Chlamydomonas reinhardtii CHLRE_12g524950v5 – EngB-type G domain-containing protein

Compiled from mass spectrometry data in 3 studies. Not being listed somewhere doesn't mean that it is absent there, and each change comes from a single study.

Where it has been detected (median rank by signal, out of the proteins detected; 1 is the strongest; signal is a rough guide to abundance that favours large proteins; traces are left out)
cultured cells — no. 3400 of 9200 (2 studies, 2800 to 4000)

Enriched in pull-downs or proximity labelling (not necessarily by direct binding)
HA-tagged uL5 pull-down (chloramphenicol) vs untagged control pull-down — anti-HA pull-downs from Chlamydomonas reinhardtii cells — quantified only in uL5 chloramphenicol (n=3)
HA-tagged uS3 pull-down (chloramphenicol) vs wild-type untagged control pull-down — anti-HA pull-downs from Chlamydomonas reinhardtii cells — quantified only in uS3 chloramphenicol (n=3)